Mus musculus EG433182 Enolase 1, alpha non-neuron

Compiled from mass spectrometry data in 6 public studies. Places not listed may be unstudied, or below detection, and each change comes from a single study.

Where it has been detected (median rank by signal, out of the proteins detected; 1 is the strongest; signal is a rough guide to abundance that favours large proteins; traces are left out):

* somites; #6 of 7500 (1 study)
* posterior presomitic mesoderm; #6 of 7400 (1 study)
* anterior presomitic mesoderm; #8 of 7500 (1 study)
* AML12 cells; #8 of 4100 (1 study)
* B cells; #13 of 7500 (1 study)
* fibroblasts; #54 of 7900 (1 study)
* muscle; #58 of 3500 (1 study)

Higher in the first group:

* splenic CD23+ B cells from mice, purified and stimulated in vitro; TLR9 ligand added vs none, in wild-type B cells stimulated with anti-IgM and anti-CD40: 1.7-fold (n=4)
* splenic CD23+ B cells from mice, purified and stimulated in vitro; TLR9 ligand added vs none, in Rock1 knockout B cells stimulated with anti-IgM and anti-CD40: 1.7-fold (n=4)

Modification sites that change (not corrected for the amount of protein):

* S263 phosphorylation (Q5FW97): quiescent primary lung fibroblasts from mice, grown to confluence in culture; 32 °C vs 37 °C, both in 350 mOsm/l medium: 2.5-fold lower (n=2)
* S419 phosphorylation (Q5FW97): quiescent primary lung fibroblasts from mice, grown to confluence in culture; 32 °C vs 37 °C, both in 350 mOsm/l medium: 1.8-fold lower (n=2)
* S427 phosphorylation (Q5FW97): quiescent primary lung fibroblasts from mice, grown to confluence in culture; 32 °C vs 37 °C, both in 350 mOsm/l medium: 1.8-fold lower (n=2)